# Probable 4-deoxy-4-formamido-L-arabinose-phosphoundecaprenol deformylase ArnD (arnD) in Pseudomonas aeruginosa

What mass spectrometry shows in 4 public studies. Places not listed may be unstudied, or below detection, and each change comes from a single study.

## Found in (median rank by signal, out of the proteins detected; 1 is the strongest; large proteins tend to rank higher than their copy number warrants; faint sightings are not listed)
- cultured cells (Pseudomonas aeruginosa with Pseudomonas phage WCHPA-P1) | rank 930 of 3400 (1 study)
- pellicle biofilm | rank 920 of 1800 (1 study)

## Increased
- chlorhexidine-adapted strain vs parent strain, in 24 h biofilms of Pseudomonas aeruginosa clinical isolate (parent strain): 23× (n=3)
- 24 h carbon starvation (after nitrogen starvation) vs 48 h nitrogen starvation, in Pseudomonas aeruginosa UCBPP-PA14 cells in MOPS minimal medium: 3.1× (n=4)